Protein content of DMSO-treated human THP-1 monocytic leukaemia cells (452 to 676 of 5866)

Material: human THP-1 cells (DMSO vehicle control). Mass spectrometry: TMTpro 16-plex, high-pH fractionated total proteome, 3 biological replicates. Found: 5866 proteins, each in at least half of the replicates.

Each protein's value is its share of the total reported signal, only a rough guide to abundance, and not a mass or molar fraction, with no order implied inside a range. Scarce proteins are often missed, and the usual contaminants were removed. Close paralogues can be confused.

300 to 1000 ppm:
ABCF1 ATP-binding cassette sub-family F member 1
ACAA2 3-ketoacyl-CoA thiolase, mitochondrial
ACACA Acetyl-CoA carboxylase 1
ACAD9 Complex I assembly factor ACAD9, mitochondrial
ACADM Medium-chain specific acyl-CoA dehydrogenase, mitochondrial
ACAT1 Acetyl-CoA acetyltransferase, mitochondrial
AFG3L2 Mitochondrial inner membrane m-AAA protease component AFG3L2
AHSA1 Activator of 90 kDa heat shock protein ATPase homolog 1
AIFM1 Apoptosis-inducing factor 1, mitochondrial
ALDH9A1 4-trimethylaminobutyraldehyde dehydrogenase
ANXA1 Annexin A1
ANXA2 Annexin A2
AP1B1 AP-1 complex subunit beta-1
AP1G1 AP-1 complex subunit gamma-1
AP3B1 AP-3 complex subunit beta-1
AP3D1 AP-3 complex subunit delta-1
APEH Acylamino-acid-releasing enzyme
API5 Apoptosis inhibitor 5
AQR RNA helicase aquarius
ARFGEF1 Brefeldin A-inhibited guanine nucleotide-exchange protein 1
ARHGEF1 Rho guanine nucleotide exchange factor 1
ARHGEF2 Rho guanine nucleotide exchange factor 2
ASCC3 Activating signal cointegrator 1 complex subunit 3
ASS1 Argininosuccinate synthase
ATP5F1C ATP synthase F(1) complex subunit gamma, mitochondrial
ATP5PB ATP synthase peripheral stalk subunit b, mitochondrial
ATP5PD ATP synthase peripheral stalk subunit d, mitochondrial
ATP6V1A V-type proton ATPase catalytic subunit A
ATP6V1C1 V-type proton ATPase subunit C 1
ATXN10 Ataxin-10
BAZ1A Bromodomain adjacent to zinc finger domain protein 1A
BAZ1B Tyrosine-protein kinase BAZ1B
BCLAF1 Bcl-2-associated transcription factor 1
BIRC6 Dual E2 ubiquitin-conjugating enzyme/E3 ubiquitin-protein ligase BIRC6
C1QBP Complement component 1 Q subcomponent-binding protein, mitochondrial
CACYBP Calcyclin-binding protein
CAMK2D Calcium/calmodulin-dependent protein kinase type II subunit delta
CAPN2 Calpain-2 catalytic subunit
CAPZA1 F-actin-capping protein subunit alpha-1
CAPZB F-actin-capping protein subunit beta
CAST Calpastatin
CBX3 Chromobox protein homolog 3
CDC73 Parafibromin
CNP 2',3'-cyclic-nucleotide 3'-phosphodiesterase
CORO1C Coronin-1C
CPT2 Carnitine O-palmitoyltransferase 2, mitochondrial
CS Citrate synthase, mitochondrial
CSTF3 Cleavage stimulation factor subunit 3
CUL4A Cullin-4A
CYFIP1 Cytoplasmic FMR1-interacting protein 1
DBNL Drebrin-like protein
DCTN1 Dynactin subunit 1
DDX19A ATP-dependent RNA helicase DDX19A
DDX42 ATP-dependent RNA helicase DDX42
DIS3 Exosome complex exonuclease RRP44
DNAJA2 DnaJ homolog subfamily A member 2
DNAJC13 DnaJ homolog subfamily C member 13
DPYSL2 Dihydropyrimidinase-related protein 2
ECHS1 Enoyl-CoA hydratase, mitochondrial
EDC4 Enhancer of mRNA-decapping protein 4
EIF2A Eukaryotic translation initiation factor 2A
EIF2S1 Eukaryotic translation initiation factor 2 subunit 1
EIF3E Eukaryotic translation initiation factor 3 subunit E
EIF3G Eukaryotic translation initiation factor 3 subunit G
EIF4A3 Eukaryotic initiation factor 4A-III
EIF4G3 Eukaryotic translation initiation factor 4 gamma 3
EIF5A Eukaryotic translation initiation factor 5A-1
ERLIN2 Erlin-2
ERP29 Endoplasmic reticulum resident protein 29
ETF1 Eukaryotic peptide chain release factor subunit 1
ETFA Electron transfer flavoprotein subunit alpha, mitochondrial
EXOSC10 Exosome complex component 10
FANCI Fanconi anemia group I protein
FEN1 Flap endonuclease 1
FKBP5 Peptidyl-prolyl cis-trans isomerase FKBP5
FLII Protein flightless-1 homolog
FRYL Protein furry homolog-like
FSCN1 Fascin
FTSJ3 pre-rRNA 2'-O-ribose RNA methyltransferase FTSJ3
FXR1 RNA-binding protein FXR1
GEMIN5 Gem-associated protein 5
GFM1 Elongation factor G, mitochondrial
GLOD4 Glyoxalase domain-containing protein 4
GLUD1 Glutamate dehydrogenase 1, mitochondrial
GPD2 Glycerol-3-phosphate dehydrogenase, mitochondrial
GPX1 Glutathione peroxidase 1
GRB2 Growth factor receptor-bound protein 2
GSPT1 Eukaryotic peptide chain release factor GTP-binding subunit ERF3A
H2AX Histone H2AX
HADH Hydroxyacyl-coenzyme A dehydrogenase, mitochondrial
HARS1 Histidine--tRNA ligase, cytoplasmic
HNRNPUL1 Heterogeneous nuclear ribonucleoprotein U-like protein 1
HSPA14 Heat shock 70 kDa protein 14
IDH1 Isocitrate dehydrogenase [NADP] cytoplasmic
INPPL1 Phosphatidylinositol 3,4,5-trisphosphate 5-phosphatase 2
IPO9 Importin-9
ITGB1 Integrin beta-1
ITGB2 Integrin beta-2
ITPR1 Inositol 1,4,5-trisphosphate-gated calcium channel ITPR1
KDM1A Lysine-specific histone demethylase 1A
KHDRBS1 KH domain-containing, RNA-binding, signal transduction-associated protein 1
KIF11 Kinesin-like protein KIF11
KIF2C Kinesin-like protein KIF2C
KIF4A Chromosome-associated kinesin KIF4A
KLC1 Kinesin light chain 1
LONP1 Lon protease homolog, mitochondrial
LRRC59 Leucine-rich repeat-containing protein 59
LUC7L2 Putative RNA-binding protein Luc7-like 2
LUC7L3 Luc7-like protein 3
LYST Lysosomal-trafficking regulator
MAGEA4 Melanoma-associated antigen 4
MAT2A S-adenosylmethionine synthase isoform type-2
MNDA Myeloid cell nuclear differentiation antigen
MTHFD1L Monofunctional C1-tetrahydrofolate synthase, mitochondrial
MYL6 Myosin light polypeptide 6
NAP1L1 Nucleosome assembly protein 1-like 1
NARS1 Asparagine--tRNA ligase, cytoplasmic
NCAPG Condensin complex subunit 3
NCAPH Condensin complex subunit 2
NDUFS1 NADH-ubiquinone oxidoreductase 75 kDa subunit, mitochondrial
NOLC1 Nucleolar and coiled-body phosphoprotein 1
NOMO3 BOS complex subunit NOMO3
NOP56 Nucleolar protein 56
NOP58 Nucleolar protein 58
NSUN2 RNA cytosine C(5)-methyltransferase NSUN2
NUP160 Nuclear pore complex protein Nup160
NUP214 Nuclear pore complex protein Nup214
OAT Ornithine aminotransferase, mitochondrial
OGDH 2-oxoglutarate dehydrogenase complex component E1
OGT UDP-N-acetylglucosamine--peptide N-acetylglucosaminyltransferase 110 kDa subunit
PABPC1 Polyadenylate-binding protein 1
PAPOLA Poly(A) polymerase alpha
PCBP2 Poly(rC)-binding protein 2
PFAS Phosphoribosylformylglycinamidine synthase
PFKL ATP-dependent 6-phosphofructokinase, liver type
PGM2 Phosphopentomutase
PHB1 Prohibitin 1
PHGDH D-3-phosphoglycerate dehydrogenase
PLAA Phospholipase A-2-activating protein
PLCG2 1-phosphatidylinositol 4,5-bisphosphate phosphodiesterase gamma-2
PNPT1 Polyribonucleotide nucleotidyltransferase 1, mitochondrial
POLD1 DNA polymerase delta catalytic subunit
PPA1 Inorganic pyrophosphatase
PPA2 Inorganic pyrophosphatase 2, mitochondrial
PPIB Peptidyl-prolyl cis-trans isomerase B
PPP1CA Serine/threonine-protein phosphatase PP1-alpha catalytic subunit
PPP4R3A Serine/threonine-protein phosphatase 4 regulatory subunit 3A
PRDX3 Thioredoxin-dependent peroxide reductase, mitochondrial
PREP Prolyl endopeptidase
PRKCSH Glucosidase 2 subunit beta
PRMT5 Protein arginine N-methyltransferase 5
PRPF40A Pre-mRNA-processing factor 40 homolog A
PSAT1 Phosphoserine aminotransferase
PSMA1 Proteasome subunit alpha type-1
PSMC4 26S proteasome regulatory subunit 6B
PSMD11 26S proteasome non-ATPase regulatory subunit 11
PSME2 Proteasome activator complex subunit 2
PTPN6 Tyrosine-protein phosphatase non-receptor type 6
PTPRC Receptor-type tyrosine-protein phosphatase C
PUM3 Pumilio homolog 3
PYCARD Apoptosis-associated speck-like protein containing a CARD
QARS1 Glutamine--tRNA ligase
RAB1A Ras-related protein Rab-1A
RAB3GAP2 Rab3 GTPase-activating protein non-catalytic subunit
RAP1GDS1 Rap1 GTPase-GDP dissociation stimulator 1
RBM14 RNA-binding protein 14
RNASEH2B Ribonuclease H2 subunit B
RNF20 E3 ubiquitin-protein ligase BRE1A
RO60 RNA-binding protein RO60
RPL12 Large ribosomal subunit protein uL11
RPL18A Large ribosomal subunit protein eL20
RPL23 Large ribosomal subunit protein uL14
RPLP2 Large ribosomal subunit protein P2
RPS5 Small ribosomal subunit protein uS7
RPS6 Small ribosomal subunit protein eS6
RRP12 RRP12-like protein
RSL1D1 Ribosomal L1 domain-containing protein 1
RTRAF RNA transcription, translation and transport factor protein
SAE1 SUMO-activating enzyme subunit 1
SEC16A Protein transport protein Sec16A
SEC63 Translocation protein SEC63 homolog
SEPTIN6 Septin-6
SH3KBP1 SH3 domain-containing kinase-binding protein 1
SHMT2 Serine hydroxymethyltransferase, mitochondrial
SIN3A Paired amphipathic helix protein Sin3a
SKP1 S-phase kinase-associated protein 1
SLC3A2 Amino acid transporter heavy chain SLC3A2
SLK STE20-like serine/threonine-protein kinase
SMAP2 Stromal membrane-associated protein 2
SPART Spartin
SQOR Sulfide:quinone oxidoreductase, mitochondrial
SRP68 Signal recognition particle subunit SRP68
SRRM1 Serine/arginine repetitive matrix protein 1
SRSF4 Serine/arginine-rich splicing factor 4
STAT1 Signal transducer and activator of transcription 1-alpha/beta
STMN1 Stathmin
SUCLA2 Succinate--CoA ligase [ADP-forming] subunit beta, mitochondrial
SUCLG2 Succinate--CoA ligase [GDP-forming] subunit beta, mitochondrial
SUPT6H Transcription elongation factor SPT6
SWAP70 Switch-associated protein 70
SYK Tyrosine-protein kinase SYK
TBCE Tubulin-specific chaperone E
TFRC Transferrin receptor protein 1
TMOD3 Tropomodulin-3
TOMM70 Mitochondrial import receptor subunit TOM70
TP53BP1 TP53-binding protein 1
TPT1 Translationally-controlled tumor protein
TRAP1 Heat shock protein 75 kDa, mitochondrial
TRIP12 E3 ubiquitin-protein ligase TRIP12
TUBB Tubulin beta chain
U2SURP U2 snRNP-associated SURP motif-containing protein
UBA2 SUMO-activating enzyme subunit 2
UBTF Nucleolar transcription factor 1
UNC45A Protein unc-45 homolog A
UQCRC2 Cytochrome b-c1 complex subunit 2, mitochondrial
USO1 General vesicular transport factor p115
USP15 Ubiquitin carboxyl-terminal hydrolase 15
VBP1 Prefoldin subunit 3
VDAC2 Non-selective voltage-gated ion channel VDAC2
WASHC2A WASH complex subunit 2A
WDHD1 WD repeat and HMG-box DNA-binding protein 1
WDR3 WD repeat-containing protein 3
XPOT Exportin-T
YBX1 Y-box-binding protein 1
YWHAH 14-3-3 protein eta